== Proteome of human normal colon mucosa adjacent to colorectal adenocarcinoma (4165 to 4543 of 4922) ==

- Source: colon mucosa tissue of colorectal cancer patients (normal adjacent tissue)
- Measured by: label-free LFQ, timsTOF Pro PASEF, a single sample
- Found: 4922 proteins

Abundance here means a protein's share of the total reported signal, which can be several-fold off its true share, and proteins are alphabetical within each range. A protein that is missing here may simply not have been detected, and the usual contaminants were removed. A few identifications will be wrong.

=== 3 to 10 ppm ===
symbol	name
A1CF	APOBEC1 complementation factor
AAR2	Protein AAR2 homolog
ABCA2	ATP-binding cassette sub-family A member 2
ABCB10	ATP-binding cassette sub-family B member 10, mitochondrial
ABCB8	Mitochondrial potassium channel ATP-binding subunit
ACBD5	Acyl-CoA-binding domain-containing protein 5
ACP3	Prostatic acid phosphatase
ACYP1	Acylphosphatase-1
ADCY6/ADCY5	Adenylate cyclase type 6
ADO	2-aminoethanethiol dioxygenase
AFTPH	Aftiphilin
AGFG2	Arf-GAP domain and FG repeat-containing protein 2
AIFM2	Ferroptosis suppressor protein 1
ALG13	UDP-N-acetylglucosamine transferase subunit ALG13
ALG3	Dol-P-Man:Man(5)GlcNAc(2)-PP-Dol alpha-1,3-mannosyltransferase
ALG6	Dolichyl pyrophosphate Man9GlcNAc2 alpha-1,3-glucosyltransferase
AMT	Aminomethyltransferase, mitochondrial
ANGPTL2	Angiopoietin-related protein 2
ANKIB1	Ankyrin repeat and IBR domain-containing protein 1
AP1G2	AP-1 complex subunit gamma-like 2
APOL1	Apolipoprotein L1
ARHGAP27	Rho GTPase-activating protein 27
ARHGAP5	Rho GTPase-activating protein 5
ARHGEF18	Rho guanine nucleotide exchange factor 18
ARID1A	AT-rich interactive domain-containing protein 1A
ARIH1	E3 ubiquitin-protein ligase ARIH1
ARIH2	E3 ubiquitin-protein ligase ARIH2
ATG5	Autophagy protein 5
ATL2	Atlastin-2
ATP6AP2	Renin receptor
ATP6V0D1	V-type proton ATPase subunit d 1
ATRX	Transcriptional regulator ATRX
BLOC1S3	Biogenesis of lysosome-related organelles complex 1 subunit 3
BLOC1S4	Biogenesis of lysosome-related organelles complex 1 subunit 4
BMS1	Ribosome biogenesis protein BMS1 homolog
BOP1	Ribosome biogenesis protein BOP1
BPGM	Bisphosphoglycerate mutase
BRAP	BRCA1-associated protein
BRD3	Bromodomain-containing protein 3
C2orf88	Small membrane A-kinase anchor protein
C4orf33	UPF0462 protein C4orf33
CA8	Carbonic anhydrase-related protein
CAMP	Cathelicidin antimicrobial peptide
CAPN7	Calpain-7
CARD19	Caspase recruitment domain-containing protein 19
CCDC25	Coiled-coil domain-containing protein 25
CCM2	Cerebral cavernous malformations 2 protein
CD276	CD276 antigen
CD3E	T-cell surface glycoprotein CD3 epsilon chain
CDC40	Pre-mRNA-processing factor 17
CDC42BPA	Serine/threonine-protein kinase MRCK alpha
CDHR5	Cadherin-related family member 5
CDK2	Cyclin-dependent kinase 2
CDKAL1	Threonylcarbamoyladenosine tRNA methylthiotransferase
CEMIP2	Cell surface hyaluronidase CEMIP2
CEP43	Centrosomal protein 43
CHCHD1	Small ribosomal subunit protein mS37
CHM	Rab proteins geranylgeranyltransferase component A 1
CLCN3	H(+)/Cl(-) exchange transporter 3
CLN5	Bis(monoacylglycero)phosphate synthase CLN5
CMPK2	UMP-CMP kinase 2, mitochondrial
CNPY4	Protein canopy homolog 4
CNTN1	Contactin-1
CORO2A	Coronin-2A
CPM	Carboxypeptidase M
CPNE2	Copine-2
CPS1	Carbamoyl-phosphate synthase [ammonia], mitochondrial
CREBBP/EP300	CREB-binding protein
CRMP1	Dihydropyrimidinase-related protein 1
CRYZL1	Quinone oxidoreductase-like protein 1
CSTF2T	Cleavage stimulation factor subunit 2 tau variant
CWC27	Spliceosome-associated protein CWC27 homolog
CWH43	PGAP2-interacting protein
CXADR	Coxsackievirus and adenovirus receptor
CXorf38	Uncharacterized protein CXorf38
CYBC1	Cytochrome b-245 chaperone 1
CYRIA	CYFIP-related Rac1 interactor A
DCAF1	DDB1- and CUL4-associated factor 1
DCAKD	Dephospho-CoA kinase domain-containing protein
DCTN6	Dynactin subunit 6
DDB2	DNA damage-binding protein 2
DDX47	Probable ATP-dependent RNA helicase DDX47
DGKQ	Diacylglycerol kinase theta
DHRS3	Short-chain dehydrogenase/reductase 3
DIS3L2	DIS3-like exonuclease 2
DNAJA4	DnaJ homolog subfamily A member 4
DNAJB2	DnaJ homolog subfamily B member 2
DNAJC1	DnaJ homolog subfamily C member 1
DNASE2	Deoxyribonuclease-2-alpha
DNMT1	DNA (cytosine-5)-methyltransferase 1
DPEP1	Dipeptidase 1
DRAP1	Dr1-associated corepressor
ECHDC3	Enoyl-CoA hydratase domain-containing protein 3, mitochondrial
EFR3A	Protein EFR3 homolog A
EHD3	EH domain-containing protein 3
EHMT1	Histone-lysine N-methyltransferase EHMT1
EIF4G3	Eukaryotic translation initiation factor 4 gamma 3
ENY2	Transcription and mRNA export factor ENY2
EPB41L5/EPB41L4B	Band 4.1-like protein 5
EPHB4	Ephrin type-B receptor 4
EPM2AIP1	EPM2A-interacting protein 1
ERAL1	GTPase Era, mitochondrial
ERCC2	General transcription and DNA repair factor IIH helicase subunit XPD
FABP3	Fatty acid-binding protein, heart
FAF1	FAS-associated factor 1
FAM83H	Protein FAM83H
FASTKD1	FAST kinase domain-containing protein 1, mitochondrial
FAT1	Protocadherin Fat 1
FER1L6	Fer-1-like protein 6
FEZ2	Fasciculation and elongation protein zeta-2
FHOD1	FH1/FH2 domain-containing protein 1
FKBP7	Peptidyl-prolyl cis-trans isomerase FKBP7
FN3K	Fructosamine-3-kinase
FOXRED1	FAD-dependent oxidoreductase domain-containing protein 1
FRMD8	FERM domain-containing protein 8
FXR2	RNA-binding protein FXR2
GABPA	GA-binding protein alpha chain
GBA2	Non-lysosomal glucosylceramidase
GCNT3	Beta-1,3-galactosyl-O-glycosyl-glycoprotein beta-1,6-N-acetylglucosaminyltransferase 3
GDA	Guanine deaminase
GFER	FAD-linked sulfhydryl oxidase ALR
GGPS1	Geranylgeranyl pyrophosphate synthase
GIMAP5	GTPase IMAP family member 5
GIMAP8	GTPase IMAP family member 8
GK3/GK	Glycerol kinase 3
GLT8D1	Glycosyltransferase 8 domain-containing protein 1
GNG4	Guanine nucleotide-binding protein G(I)/G(S)/G(O) subunit gamma-4
GOLGA7	Golgin subfamily A member 7
GPAT3	Glycerol-3-phosphate acyltransferase 3
GPRC5A	Retinoic acid-induced protein 3
GRAMD4	GRAM domain-containing protein 4
GREM1	Gremlin-1
GRWD1	Glutamate-rich WD repeat-containing protein 1
GSTM4/GSTM1	Glutathione S-transferase Mu 4
GTF2B	Transcription initiation factor IIB
GTPBP6	Putative GTP-binding protein 6
GUCA2A	Guanylin
GUCY1A1	Guanylate cyclase soluble subunit alpha-1
GUCY1B1	Guanylate cyclase soluble subunit beta-1
HABP2	Factor VII-activating protease
HCK	Tyrosine-protein kinase HCK
HECTD1	E3 ubiquitin-protein ligase HECTD1
HIF1AN	Hypoxia-inducible factor 1-alpha inhibitor
HMOX1	Heme oxygenase 1
HSCB	Iron-sulfur cluster co-chaperone protein HscB
HSPA4L	Heat shock 70 kDa protein 4L
HVCN1	Voltage-gated hydrogen channel 1
ICA1	Islet cell autoantigen 1
IDUA	Alpha-L-iduronidase
IFT27	Intraflagellar transport protein 27 homolog
IGF1R	Insulin-like growth factor 1 receptor
IGFALS	Insulin-like growth factor-binding protein complex acid labile subunit
IGHD	Immunoglobulin delta heavy chain
IGKV1D-16	Immunoglobulin kappa variable 1D-16
IGSF8	Immunoglobulin superfamily member 8
IK	Protein Red
IL18R1	Interleukin-18 receptor 1
IMP3	U3 small nucleolar ribonucleoprotein protein IMP3
INPP4B	Inositol polyphosphate 4-phosphatase type II
INTS13	Integrator complex subunit 13
INTS4	Integrator complex subunit 4
INTS7	Integrator complex subunit 7
IRF2BP1	Interferon regulatory factor 2-binding protein 1
IRF2BPL	Probable E3 ubiquitin-protein ligase IRF2BPL
IRF3	Interferon regulatory factor 3
ISCA2	Iron-sulfur cluster assembly 2 homolog, mitochondrial
ITFG1	T-cell immunomodulatory protein
ITGAL	Integrin alpha-L
ITGAX	Integrin alpha-X
ITPK1	Inositol-tetrakisphosphate 1-kinase
IYD	Iodotyrosine deiodinase 1
KIFBP	KIF-binding protein
LAMC2	Laminin subunit gamma-2
LEO1	RNA polymerase-associated protein LEO1
LIG1	DNA ligase 1
LMF2	Lipase maturation factor 2
LRCH4	Leucine-rich repeat and calponin homology domain-containing protein 4
LYRM7	Complex III assembly factor LYRM7
MAN1A2	Mannosyl-oligosaccharide 1,2-alpha-mannosidase IB
MAP1A	Microtubule-associated protein 1A
MAP1LC3B/MAP1LC3B2	Microtubule-associated protein 1 light chain 3 beta
MARS2	Methionine--tRNA ligase, mitochondrial
ME3	NADP-dependent malic enzyme, mitochondrial
METTL1	tRNA (guanine-N(7)-)-methyltransferase
METTL26	Methyltransferase-like 26
MFSD6	Major facilitator superfamily domain-containing protein 6
MGAT2	Alpha-1,6-mannosyl-glycoprotein 2-beta-N-acetylglucosaminyltransferase
MMP9	Matrix metalloproteinase-9
MOB3A	MOB kinase activator 3A
MRPL32	Large ribosomal subunit protein bL32m
MRPL9	Large ribosomal subunit protein bL9m
MRPS5	Small ribosomal subunit protein uS5m
MT1F	Metallothionein-1F
MTARC1	Mitochondrial amidoxime-reducing component 1
MTFP1	Mitochondrial fission process protein 1
MTHFD2	Bifunctional methylenetetrahydrofolate dehydrogenase/cyclohydrolase, mitochondrial
MTIF3	Translation initiation factor IF-3, mitochondrial
MTMR12	Myotubularin-related protein 12
MTMR14	Phosphatidylinositol-3,5-bisphosphate 3-phosphatase MTMR14
MTMR2	Phosphatidylinositol-3,5-bisphosphate 3-phosphatase MTMR2
MYD88	Myeloid differentiation primary response protein MyD88
NADK	NAD kinase
NBN	Nibrin
NCAPD2	Condensin complex subunit 1
NCAPG	Condensin complex subunit 3
NCF4	Neutrophil cytosol factor 4
NDUFAF5	Arginine-hydroxylase NDUFAF5, mitochondrial
NDUFAF7	Protein arginine methyltransferase NDUFAF7, mitochondrial
NEO1	Neogenin
NEU1	Sialidase-1
NFXL1	NF-X1-type zinc finger protein NFXL1
NHSL3	NHS-like protein 3
NISCH	Nischarin
NMNAT3	Nicotinamide/nicotinic acid mononucleotide adenylyltransferase 3
NOC4L	Nucleolar complex protein 4 homolog
NOL6	Nucleolar protein 6
NOL9	Polynucleotide 5'-hydroxyl-kinase NOL9
NOP16	Nucleolar protein 16
NPC1	NPC intracellular cholesterol transporter 1
NR2C2AP	Nuclear receptor 2C2-associated protein
NT5DC3	5'-nucleotidase domain-containing protein 3
NTM	Neurotrimin
NTMT1	N-terminal Xaa-Pro-Lys N-methyltransferase 1
NUDT1	Oxidized purine nucleoside triphosphate hydrolase
NUDT8	Mitochondrial coenzyme A diphosphatase NUDT8
NUMBL	Numb-like protein
NXN	Nucleoredoxin
ORC5	Origin recognition complex subunit 5
ORM2	Alpha-1-acid glycoprotein 2
OSBPL1A	Oxysterol-binding protein-related protein 1
OSBPL3	Oxysterol-binding protein-related protein 3
OTULIN	Ubiquitin thioesterase otulin
OXNAD1	Oxidoreductase NAD-binding domain-containing protein 1
PARG	Poly(ADP-ribose) glycohydrolase
PARP10	Protein mono-ADP-ribosyltransferase PARP10
PARP12	Protein mono-ADP-ribosyltransferase PARP12
PARS2	Probable proline--tRNA ligase, mitochondrial
PAXBP1	PAX3- and PAX7-binding protein 1
PCM1	Pericentriolar material 1 protein
PDPK1/PDPK2P	3-phosphoinositide-dependent protein kinase 1
PDZD8	PDZ domain-containing protein 8
PECR	Peroxisomal trans-2-enoyl-CoA reductase
PELO	Protein pelota homolog
PEX1	Peroxisomal ATPase PEX1
PEX14	Peroxisomal membrane protein PEX14
PHLDA3	Pleckstrin homology-like domain family A member 3
PHYH	Phytanoyl-CoA dioxygenase, peroxisomal
PHYHD1	Phytanoyl-CoA dioxygenase domain-containing protein 1
PIGU	GPI-anchor transamidase component PIGU
PIH1D1	PIH1 domain-containing protein 1
PIK3C2B	Phosphatidylinositol 4-phosphate 3-kinase C2 domain-containing subunit beta
PIP4K2B	Phosphatidylinositol 5-phosphate 4-kinase type-2 beta
PISD	Phosphatidylserine decarboxylase proenzyme, mitochondrial
PLA2G4A	Cytosolic phospholipase A2
PLAT	Tissue-type plasminogen activator
PLCB4	1-phosphatidylinositol 4,5-bisphosphate phosphodiesterase beta-4
PLD1	Phospholipase D1
PLSCR3	Phospholipid scramblase 3
POFUT2	GDP-fucose protein O-fucosyltransferase 2
POLB	DNA polymerase beta
POLR1A	DNA-directed RNA polymerase I subunit RPA1
PPFIBP2	Liprin-beta-2
PPP1R14D	Protein phosphatase 1 regulatory subunit 14D
PPP3CB	Serine/threonine-protein phosphatase 2B catalytic subunit beta isoform
PRCC	Proline-rich protein PRCC
PREPL	Prolyl endopeptidase-like
PRKD2	Serine/threonine-protein kinase D2
PRMT3	Protein arginine N-methyltransferase 3
PRPF38B	Pre-mRNA-splicing factor 38B
PTGR2	Prostaglandin reductase 2
PTPMT1	Phosphatidylglycerophosphatase and protein-tyrosine phosphatase 1
PUM2	Pumilio homolog 2
PWP2	Periodic tryptophan protein 2 homolog
QSOX2	Sulfhydryl oxidase 2
RAB24	Ras-related protein Rab-24
RARS2	Probable arginine--tRNA ligase, mitochondrial
RASSF2	Ras association domain-containing protein 2
RBCK1	RanBP-type and C3HC4-type zinc finger-containing protein 1
RBKS	Ribokinase
RBP5	Retinol-binding protein 5
RCC1L	RCC1-like G exchanging factor-like protein
RCE1	CAAX prenyl protease 2
RCL1	RNA 3'-terminal phosphate cyclase-like protein
RCSD1	CapZ-interacting protein
REEP3	Receptor expression-enhancing protein 3
REL	Proto-oncogene c-Rel
RENBP	N-acylglucosamine 2-epimerase
RFC2	Replication factor C subunit 2
RFC5	Replication factor C subunit 5
RHOB	Rho-related GTP-binding protein RhoB
RING1	E3 ubiquitin-protein ligase RING1
RINT1	RAD50-interacting protein 1
RNF126	E3 ubiquitin-protein ligase RNF126
RNMT	mRNA cap guanine-N(7) methyltransferase
RPL7L1	Ribosomal protein uL30-like
RPS15	Small ribosomal subunit protein uS19
RPS6KA5	Ribosomal protein S6 kinase alpha-5
RRAGA/RRAGB	Ras-related GTP-binding protein A
RTN4IP1	NAD(P)H oxidoreductase RTN4IP1, mitochondrial
SAA1/SAA2	Serum amyloid A-1 protein
SBSPON	Somatomedin-B and thrombospondin type-1 domain-containing protein
SCAF11	Protein SCAF11
SCPEP1	Retinoid-inducible serine carboxypeptidase
SDF2	Stromal cell-derived factor 2
SELENOP	Selenoprotein P
SEPTIN5	Septin-5
SGCB	Beta-sarcoglycan
SGK2	Serine/threonine-protein kinase Sgk2
SH2B1	SH2B adapter protein 1
SHARPIN	Sharpin
SI	Sucrase-isomaltase, intestinal
SIGMAR1	Sigma non-opioid intracellular receptor 1
SIL1	Nucleotide exchange factor SIL1
SIRPB1/SIRPA	Signal-regulatory protein beta-1 isoform 3
SLC25A19	Mitochondrial thiamine pyrophosphate carrier
SLC30A6	Zinc transporter 6
SLC4A1AP	Kanadaptin
SLC7A5	Large neutral amino acids transporter small subunit 1
SMARCA2	SWI/SNF-related matrix-associated actin-dependent regulator of chromatin subfamily A member 2
SPECC1	Cytospin-B
SPECC1L	Cytospin-A
SPOUT1	28S rRNA (uridine-N(3))-methyltransferase
SPTBN2	Spectrin beta chain, non-erythrocytic 2
STEAP3	Metalloreductase STEAP3
STX18	Syntaxin-18
SUDS3	Sin3 histone deacetylase corepressor complex component SDS3
SURF1	Surfeit locus protein 1
SUSD2	Sushi domain-containing protein 2
TAB1	TGF-beta-activated kinase 1 and MAP3K7-binding protein 1
TACC2	Transforming acidic coiled-coil-containing protein 2
TANGO2	Transport and Golgi organization protein 2 homolog
TAOK1	Serine/threonine-protein kinase TAO1
TBC1D13	TBC1 domain family member 13
TBC1D22A	TBC1 domain family member 22A
TBC1D8B	TBC1 domain family member 8B
TBPL1	TATA box-binding protein-like 1
TCEA3	Transcription elongation factor A protein 3
TFIP11	Tuftelin-interacting protein 11
THOC3	THO complex subunit 3
THOC5	THO complex subunit 5
TIMM29	Mitochondrial import inner membrane translocase subunit Tim29
TIMP3	Metalloproteinase inhibitor 3
TMEM245	Transmembrane protein 245
TMEM68	DGAT1/2-independent enzyme synthesizing storage lipids
TMPPE	Transmembrane protein with metallophosphoesterase domain
TMTC3	Protein O-mannosyl-transferase TMTC3
TMUB1	Transmembrane and ubiquitin-like domain-containing protein 1
TOP2A	DNA topoisomerase 2-alpha
TOR2A	Torsin-2A
TRAF3IP3	TRAF3-interacting JNK-activating modulator
TRAPPC2B/TRAPPC2	Trafficking protein particle complex subunit 2B
TRAPPC5	Trafficking protein particle complex subunit 5
TRIM3	Tripartite motif-containing protein 3
TRIM32	E3 ubiquitin-protein ligase TRIM32
TRIM4	E3 ubiquitin-protein ligase TRIM4
TRIM56	E3 ubiquitin-protein ligase TRIM56
TRIM65	E3 ubiquitin-protein ligase TRIM65
TRIP4	Activating signal cointegrator 1
TRMT1	tRNA (guanine(26)-N(2))-dimethyltransferase
TRPV2	Transient receptor potential cation channel subfamily V member 2
TTC39B	Tetratricopeptide repeat protein 39B
TTC9C	Tetratricopeptide repeat protein 9C
TUT7	Terminal uridylyltransferase 7
TXNDC15	Thioredoxin domain-containing protein 15
UBR2	E3 ubiquitin-protein ligase UBR2
UCK2	Uridine-cytidine kinase 2
UPF3B	Regulator of nonsense transcripts 3B
USE1	Vesicle transport protein USE1
UTP18	U3 small nucleolar RNA-associated protein 18 homolog
UTP20	Small subunit processome component 20 homolog
UXT	Protein UXT
VIRMA	Protein virilizer homolog
WDR26	WD repeat-containing protein 26
WDR70	WD repeat-containing protein 70
ZC3H11A	Zinc finger CCCH domain-containing protein 11A
ZC3H7B	Zinc finger CCCH domain-containing protein 7B
ZC3HC1	Zinc finger C3HC-type protein 1
ZNF598	E3 ubiquitin-protein ligase ZNF598
ZNRF2	E3 ubiquitin-protein ligase ZNRF2